## Protein DEK (DEK), Homo sapiens (entries 1 to 287 of 1150)

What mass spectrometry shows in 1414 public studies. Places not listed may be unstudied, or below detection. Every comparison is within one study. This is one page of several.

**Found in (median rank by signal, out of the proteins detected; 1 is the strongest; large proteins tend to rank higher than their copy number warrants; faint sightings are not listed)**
• HEL cells | rank 38 of 5500 (1 study)
• LGG275 astrocytoma cells | rank 60 of 5300 (1 study)
• SEM cells | rank 200 of 8100 (1 study)
• fibroblasts (Homo sapiens with Human betaherpesvirus 5) | rank 200 of 6900 (1 study)
• Flp-In T-REx 293 cells | rank 230 of 8300 (1 study)
• telencephalic organoids | rank 190 of 5900 (1 study)
• OMM2.3 cells | rank 150 of 3300 (1 study)
• Merkel cell carcinoma xenograft tumor (Homo sapiens with Mus musculus) | rank 290 of 11000 (1 study)
• double-positive cells | rank 220 of 5800 (1 study)
• osteosarcoma cells | rank 260 of 7100 (1 study)
• mobilized peripheral blood CD34+ cells | rank 290 of 8300 (1 study)
• KYSE-270 cells | rank 300 of 8300 (1 study)
• MDA-MB-231-LM2 cells | rank 250 of 5600 (1 study)
• glioma stem cells | rank 280 of 7000 (3 studies, 210 to 400)
• HLE-B3 cells | rank 230 of 4600 (1 study)
• PeTa cells | rank 210 of 3700 (1 study)
• neurons | rank 270 of 5800 (1 study)
• COR-L24 cells | rank 320 of 8500 (1 study)
• leukemic stem/progenitor cells | rank 310 of 7800 (1 study)
• HEK293 Flp-In cells | rank 330 of 8400 (1 study)
• intermediate monocytes | rank 230 of 4100 (1 study)
• WaGa cells (Homo sapiens with Merkel cell polyomavirus) | rank 240 of 4200 (1 study)
• memory T cells | rank 280 of 5500 (1 study)
• induced regulatory T cells | rank 220 of 3500 (1 study)
• RC-K8 cells | rank 340 of 7800 (1 study)
• HSC-6 cells | rank 220 of 3200 (1 study)
• AML blasts | rank 300 of 5800 (2 studies, 190 to 410)
• HMC3 cells | rank 350 of 8100 (2 studies, 320 to 380)
• peripheral blood AML blasts | rank 300 of 5500 (1 study)
• Flp-In 293 cells | rank 360 of 7700 (1 study)
• T-REx-293 cells | rank 350 of 7100 (2 studies, 310 to 380)
• CD8+ CAR-T cells | rank 340 of 6400 (1 study)
• 1321N1 cells | rank 440 of 11000 (1 study)
• chronic lymphocytic leukemia cells | rank 260 of 3800 (3 studies, 210 to 540)
• PNT1A cells | rank 320 of 5300 (1 study)
• NCI-H660 cells | rank 420 of 9500 (1 study)
• naive T cells | rank 320 of 5400 (1 study)
• MFM223 and MDA-MB-231 cells | rank 370 of 6900 (1 study)
• CD34+ hematopoietic stem/progenitor cells | rank 370 of 7000 (1 study)
• medulloblastoma tumor | rank 410 of 8300 (1 study)
• OVCAR-8 cells | rank 350 of 6000 (3 studies, 160 to 590)
• CaOV3 cells | rank 320 of 5000 (1 study)
• mammary epithelial and breast cancer cell lines | rank 300 of 4300 (1 study)
• IGROV1 cells | rank 340 of 5200 (1 study)
• hCMEC/D3 cells | rank 350 of 5500 (2 studies, 300 to 400)
• neural progenitor cells | rank 360 of 5700 (5 studies, 130 to 580)
• AC16 cells (Homo sapiens with Severe acute respiratory syndrome coronavirus 2) | rank 320 of 4400 (1 study)
• Burkitt lymphoma tumor | rank 330 of 4900 (1 study)
• HaCaT cells (Homo sapiens with Human alphaherpesvirus 1) | rank 360 of 5800 (1 study)
• iPSC-derived neural cells | rank 440 of 8300 (1 study)
• BeWo b30 cells | rank 310 of 4000 (1 study)
• LS180 cells | rank 520 of 11000 (1 study)
• ES-2 cells | rank 350 of 4800 (1 study)
• MKL-1 cells (Homo sapiens with Merkel cell polyomavirus) | rank 310 of 3900 (1 study)
• peripheral blood leukemia cells | rank 380 of 5600 (3 studies, 370 to 420)
• bladder cancer cell lines | rank 350 of 4900 (1 study)
• OV231 cells | rank 430 of 7200 (1 study)
• H441 cells | rank 450 of 7600 (3 studies, 360 to 600)
• cerebral organoids | rank 380 of 5400 (9 studies, middle half 340 to 500)
• MDA-MB-468 cells | rank 390 of 5600 (5 studies, 300 to 740)
• OCI-Ly1 cells | rank 470 of 7900 (1 study)
• CD4+ T cells | rank 380 of 5200 (4 studies, 160 to 460)
• CuFi-5 cells | rank 320 of 3700 (1 study)
• lymphoma cell lines | rank 510 of 9100 (1 study)
• JJN-3 cells | rank 490 of 8400 (1 study)
• RCC4 cells | rank 430 of 6300 (1 study)
• NALM-6 cells | rank 490 of 8100 (1 study)
• activated CD4+ T cells | rank 320 of 3400 (1 study)
• CD4+CCR6+ T cells | rank 380 of 5000 (1 study)
• triple-negative breast cancer cells | rank 260 of 2300 (1 study)
• A375R cells | rank 410 of 5600 (1 study)
• medulloblastoma | rank 480 of 7700 (2 studies, 390 to 570)
• embryonic stem cells | rank 470 of 7100 (6 studies, 210 to 960)
• giant cell tumor of bone cells | rank 470 of 7000 (1 study)
• AC16 cells | rank 450 of 6500 (2 studies, 360 to 540)
• HK-2 cells (Homo sapiens with Severe acute respiratory syndrome coronavirus 2) | rank 370 of 4300 (1 study)
• stem cell-derived islets | rank 390 of 4700 (1 study)
• BLM cells | rank 500 of 7700 (1 study)
• HEK293T cells | rank 420 of 5300 (46 studies, middle half 340 to 570)
• RH36 cells | rank 380 of 4300 (1 study)
• HT-1080 cells | rank 410 of 5000 (5 studies, 310 to 790)
• LNCaP AI cells | rank 480 of 6700 (1 study)
• TEX cells | rank 480 of 6800 (1 study)
• ovarian clear cell carcinoma cells | rank 460 of 6100 (1 study)
• SK-MEL-147 cells | rank 530 of 8000 (1 study)
• TT cells | rank 530 of 8100 (1 study)
• cultured cancer cells | rank 540 of 8300 (1 study)
• iPSC-derived neurons | rank 480 of 6600 (5 studies, 410 to 1500)
• SW480 cells | rank 490 of 6500 (9 studies, middle half 470 to 660)
• KCNR cells | rank 570 of 8700 (1 study)
• pericytes (Homo sapiens with Severe acute respiratory syndrome coronavirus 2) | rank 500 of 6500 (1 study)
• diffuse intrinsic pontine glioma cells | rank 320 of 2600 (1 study)
• PEO1 cells | rank 490 of 6300 (1 study)
• 143B cells | rank 420 of 4500 (1 study)
• MOLT-4 cells | rank 470 of 5600 (2 studies, 260 to 680)
• peripheral blood leukocytes | rank 400 of 4100 (1 study)
• HEK293A cells | rank 420 of 4400 (1 study)
• HSMM-C3 cells | rank 400 of 4100 (1 study)
• NT2 cells | rank 490 of 6100 (2 studies, 340 to 640)
• HAP1 cells | rank 530 of 7000 (12 studies, middle half 430 to 580)
• B-ALL cells | rank 270 of 1800 (1 study)
• cancer cell lines | rank 530 of 6900 (2 studies, 400 to 660)
• thymus | rank 350 of 3100 (1 study)
• pleura | rank 470 of 5500 (1 study)
• Panc 10.05 cells | rank 470 of 5500 (1 study)
• MAST109 cells | rank 590 of 8700 (1 study)
• CD4+ CAR-T cells | rank 460 of 5100 (1 study)
• mesangial cells | rank 530 of 6800 (1 study)
• iPSC-derived cardiomyocyte differentiation culture | rank 420 of 4400 (1 study)
• JHOC-5 cells | rank 530 of 6900 (2 studies, 490 to 570)
• SaOS-2 cells | rank 540 of 7000 (1 study)
• LPS141 cells | rank 520 of 6600 (1 study)
• pericytes (Homo sapiens with Human immunodeficiency virus 1 with Severe acute respiratory syndrome coronavirus 2) | rank 520 of 6500 (1 study)
• HEK293 cells | rank 480 of 5400 (53 studies, middle half 360 to 630)
• PSN1 cells | rank 610 of 8900 (1 study)
• brain organoids (Homo sapiens with Oropouche virus) | rank 470 of 5200 (1 study)
• prostate cancer organoids | rank 550 of 7100 (1 study)
• neural stem cells | rank 600 of 8400 (2 studies, 230 to 960)
• CD34+ bone marrow cells | rank 420 of 4100 (1 study)
• hematopoietic stem cells | rank 390 of 3500 (1 study)
• HD-MB03 cells | rank 430 of 4300 (2 studies, 250 to 620)
• H1299 cells | rank 560 of 7300 (3 studies, 410 to 930)
• pancreatic cancer cells | rank 520 of 6300 (3 studies, 210 to 2200)
• metastatic pancreatic ductal adenocarcinoma tumor | rank 550 of 7000 (1 study)
• 293T cells | rank 480 of 5400 (2 studies, 380 to 580)
• urothelial tumoroids | rank 410 of 3800 (1 study)
• NIH:OVCAR-3 cells | rank 460 of 4900 (1 study)
• SH-SY5Y cells | rank 560 of 7100 (16 studies, middle half 470 to 640)
• HT-29 cells | rank 560 of 7100 (6 studies, 290 to 1300)
• SW1990 cells | rank 560 of 7000 (1 study)
• SK-N-BE(2) cells | rank 540 of 6600 (2 studies, 540 to 550)
• iPSC-derived cardiac cells | rank 560 of 6800 (1 study)
• RS4;11 cells | rank 510 of 5800 (1 study)
• 293T cells (Homo sapiens with Severe acute respiratory syndrome coronavirus 2) | rank 590 of 7600 (1 study)
• MDA-MB-231 cells | rank 430 of 4100 (39 studies, middle half 330 to 570)
• IMR-32 cells | rank 380 of 3200 (1 study)
• Ewing sarcoma xenograft tumors (Homo sapiens with Mus musculus) | rank 500 of 5600 (1 study)
• T-ALL cells | rank 470 of 4800 (2 studies, 280 to 660)
• A431 cells | rank 530 of 6200 (4 studies, 320 to 770)
• SK-N-BE(2) cells (Homo sapiens with Human alphaherpesvirus 3) | rank 510 of 5600 (1 study)
• peripheral blood mononuclear cells | rank 530 of 5900 (5 studies, 320 to 570)
• 1BR3-hTERT cells | rank 590 of 7400 (1 study)
• EBC-1 cells | rank 480 of 5000 (2 studies, 360 to 600)
• neuroblastoma cells | rank 360 of 2700 (2 studies, 310 to 400)
• ML-2 cells | rank 520 of 5800 (1 study)
• OCI-AML2 cells | rank 500 of 5200 (2 studies, 300 to 700)
• ventricular zone | rank 350 of 2600 (1 study)
• NCI-H292 cells | rank 530 of 6000 (1 study)
• SKOV3-IP1 cells | rank 550 of 6300 (1 study)
• SK-MEL-2 cells | rank 560 of 6600 (1 study)
• Ramos cells | rank 460 of 4500 (5 studies, 300 to 1100)
• stem cell-derived cerebral organoids | rank 520 of 5600 (1 study)
• cervical squamous cell carcinoma cells | rank 560 of 6300 (1 study)
• SK-BR-3 cells | rank 520 of 5600 (3 studies, 340 to 970)
• RKO cells | rank 510 of 5200 (9 studies, middle half 440 to 590)
• 92-1 cells | rank 380 of 2900 (1 study)
• PL-21 cells | rank 530 of 5700 (1 study)
• KURAMOCHI cells | rank 500 of 5100 (1 study)
• Jurkat cells | rank 530 of 5600 (19 studies, middle half 430 to 650)
• induced pluripotent stem cells | rank 590 of 7000 (20 studies, middle half 480 to 770)
• T cells | rank 440 of 3900 (6 studies, 210 to 890)
• gastric cancer cell lines | rank 620 of 7500 (1 study)
• Mast97 cells | rank 670 of 8700 (1 study)
• iPSC-derived neuronal cells | rank 620 of 7600 (1 study)
• HGEK-16 gingival keratinocytes (Homo sapiens with Aggregatibacter aphrophilus with Aggregatibacter actinomycetemcomitans) | rank 420 of 3300 (1 study)
• KG-1 cells | rank 560 of 6000 (1 study)
• Huh7 cells (Homo sapiens with SARS coronavirus) | rank 580 of 6500 (1 study)
• SK-N-SH cells (Homo sapiens with Severe acute respiratory syndrome coronavirus 2) | rank 500 of 4600 (1 study)
• iPSC-derived podocytes | rank 420 of 3400 (1 study)
• low-grade serous ovarian carcinoma cell lines | rank 540 of 5500 (1 study)
• acute myeloid leukemia cells | rank 480 of 4300 (1 study)
• SW620 cells | rank 520 of 5000 (6 studies, 330 to 830)
• GAMG cells | rank 610 of 7000 (2 studies, 550 to 670)
• A549 cells (Homo sapiens with Influenza A virus) | rank 620 of 7100 (4 studies, 470 to 790)
• KARPAS-45 cells | rank 430 of 3400 (1 study)
• HPB-ALL cells | rank 420 of 3200 (1 study)
• NCI-H1568 cells | rank 620 of 7200 (1 study)
• EOL-1 cells | rank 560 of 5900 (1 study)
• ALL-SIL cells | rank 420 of 3300 (1 study)
• BEAS-2B cells | rank 370 of 2500 (3 studies, 340 to 410)
• A1847 cells | rank 490 of 4400 (1 study)
• Huh7 xenograft tumor (Homo sapiens with Mus musculus) | rank 500 of 4400 (1 study)
• SNU-C5 cells (Homo sapiens with Escherichia coli) | rank 710 of 9100 (1 study)
• LNCaP-abl cells | rank 320 of 1900 (1 study)
• hTERT RPE-1 cells | rank 630 of 7100 (3 studies, 600 to 1200)
• GP2d cells | rank 590 of 6200 (1 study)
• spleen | rank 430 of 3200 (1 study)
• Ishikawa cells | rank 550 of 5400 (2 studies, 280 to 820)
• NCI-H23 cells | rank 560 of 5400 (2 studies, 500 to 620)
• OPM-2 cells | rank 680 of 8100 (1 study)
• GSC456 glioblastoma stem cells | rank 630 of 7000 (1 study)
• OECM-1 cells | rank 620 of 6700 (1 study)
• HGEK-16 gingival keratinocytes | rank 420 of 3100 (1 study)
• AML cells | rank 580 of 5800 (4 studies, 260 to 2200)
• Expi293F cells | rank 450 of 3400 (1 study)
• choroid plexus organoids | rank 610 of 6300 (1 study)
• ARPE-19 cells | rank 620 of 6600 (2 studies, 560 to 680)
• JeKo-1 cells | rank 570 of 5500 (1 study)
• breast cell lines | rank 370 of 2300 (1 study)
• iPSC-derived dopaminergic neurons | rank 720 of 8800 (1 study)
• SKM-1 cells | rank 600 of 6000 (1 study)
• T24 cells | rank 510 of 4400 (4 studies, 390 to 980)
• OVSAHO cells | rank 550 of 5000 (1 study)
• naive B cells | rank 450 of 3300 (2 studies, 380 to 510)
• BT-549 cells | rank 600 of 5900 (4 studies, 69 to 1300)
• KM12 cells | rank 580 of 5500 (2 studies, 520 to 630)
• B cells | rank 420 of 2900 (3 studies, 240 to 750)
• SUM159PT cells | rank 580 of 5600 (6 studies, 240 to 1200)
• SUP-T1 cells | rank 410 of 2700 (2 studies, 260 to 550)
• H9 embryonic stem cells | rank 530 of 4600 (1 study)
• HGEK-16 gingival keratinocytes (Homo sapiens with Aggregatibacter actinomycetemcomitans) | rank 450 of 3300 (1 study)
• OVCAR-3 cells | rank 680 of 7300 (3 studies, 620 to 1200)
• SNU-C5 cells | rank 700 of 8000 (1 study)
• SW1463 cells | rank 740 of 8600 (1 study)
• ovarian tumor | rank 680 of 7300 (3 studies, 620 to 840)
• BPH1 cells | rank 320 of 1600 (1 study)
• DKFZ-BT66 cells | rank 600 of 5700 (1 study)
• CD8+ T cell clones | rank 430 of 2800 (1 study)
• HGEK-16 gingival keratinocytes (Homo sapiens with Aggregatibacter aphrophilus) | rank 460 of 3300 (1 study)
• EGI-1 cells | rank 620 of 5800 (1 study)
• blood neutrophils | rank 510 of 3900 (8 studies, middle half 410 to 600)
• pluripotent stem cells | rank 610 of 5600 (1 study)
• cortical organoids | rank 570 of 4900 (4 studies, 500 to 1100)
• MM6 cells | rank 630 of 5900 (1 study)
• K562 cells | rank 630 of 5900 (23 studies, middle half 360 to 790)
• trophectoderm-like cells | rank 770 of 8600 (1 study)
• SCC13 cells | rank 540 of 4400 (1 study)
• 22Rv1 cells | rank 600 of 5100 (8 studies, middle half 460 to 710)
• embryoid bodies | rank 710 of 7200 (1 study)
• EA.hy926 cells | rank 740 of 7900 (2 studies, 490 to 1000)
• olfactory neuroepithelial cells | rank 460 of 2900 (1 study)
• HL-60 cells | rank 570 of 4600 (6 studies, 360 to 760)
• hESC-derived organoids | rank 720 of 7200 (1 study)
• iPSC-derived microglia | rank 700 of 6700 (2 studies, 670 to 740)
• iPSC-derived cardioids | rank 580 of 4600 (1 study)
• RD cells | rank 760 of 7700 (2 studies, 490 to 1000)
• OV81.2 cells | rank 730 of 7200 (1 study)
• LP-1 cells | rank 780 of 8100 (1 study)
• intrahepatic cholangiocarcinoma cell lines | rank 450 of 2700 (1 study)
• glioblastoma stem cells | rank 470 of 2900 (2 studies)
• kidney organoids | rank 540 of 3800 (2 studies, 440 to 640)
• iPSC-derived midbrain progenitor cells | rank 710 of 6700 (1 study)
• CHME3 cells | rank 530 of 3800 (1 study)
• UT-7 cells | rank 670 of 5900 (1 study)
• imBMEP-A cells | rank 520 of 3500 (1 study)
• SCC-25 cells | rank 500 of 3300 (1 study)
• VL-17A cells | rank 680 of 6100 (1 study)
• frontal lobe | rank 480 of 3000 (1 study)
• DAOY cells | rank 680 of 5900 (2 studies, 530 to 830)
• LN-18 cells | rank 420 of 2300 (1 study)
• H460 cells | rank 610 of 4800 (2 studies, 600 to 620)
• SIG-M5 cells | rank 680 of 5800 (1 study)
• SeAx cells | rank 520 of 3500 (1 study)
• C-28/I2 cells | rank 550 of 3800 (1 study)
• monocytes | rank 480 of 2900 (4 studies, 460 to 490)
• LS174T cells | rank 620 of 4700 (2 studies, 490 to 740)
• neural stem cell spheroids | rank 460 of 2600 (1 study)
• liver metastasis | rank 750 of 7000 (1 study)
• BE(2)-C cells | rank 660 of 5400 (2 studies, 660 to 670)
• patient-derived glioblastoma cells | rank 580 of 4100 (1 study)
• A431/CCKBR cells | rank 540 of 3500 (1 study)
• IMR-90 cells | rank 780 of 7500 (1 study)
• urothelial tumor cells | rank 560 of 3700 (1 study)
• A375 cells | rank 700 of 5900 (14 studies, middle half 610 to 810)
• Hs 578T cells | rank 690 of 5600 (2 studies, 230 to 1200)
• HEL92.1.7 cells | rank 700 of 5800 (1 study)
• A549-ACE2 cells | rank 690 of 5700 (3 studies, 660 to 1500)
• U-87 MG cells | rank 660 of 5200 (4 studies, 480 to 1600)
• Calu-3 cells | rank 800 of 7400 (2 studies, 720 to 870)
• TIG-3 cells | rank 750 of 6700 (1 study)
• chorionic villus | rank 240 of 680 (1 study)
• MV4-11 cells | rank 740 of 6300 (6 studies, 470 to 890)
• Huh7 cells | rank 770 of 7000 (12 studies, middle half 580 to 920)
• HepG2 cells | rank 720 of 6000 (20 studies, middle half 620 to 960)
• PLB-985 cells | rank 720 of 5900 (1 study)
• epidermis | rank 460 of 2400 (2 studies, 350 to 580)
• KG-1a cells | rank 720 of 6000 (1 study)
• WM239A cells | rank 790 of 7200 (1 study)
• MCF10A cells | rank 550 of 3400 (11 studies, middle half 490 to 780)
• colorectal cancer organoids | rank 740 of 6200 (3 studies, 580 to 1600)
• lung adenocarcinoma cells | rank 790 of 7100 (2 studies, 780 to 810)
• teratoma | rank 550 of 3400 (1 study)
• enteroids | rank 750 of 6300 (1 study)
• Mono-Mac-6 cells | rank 730 of 6000 (1 study)
• MOLM-13 cells | rank 660 of 4800 (4 studies, 550 to 1000)
• regulatory T cells | rank 530 of 3100 (1 study)
• MCF7 cells | rank 600 of 4000 (37 studies, middle half 530 to 840)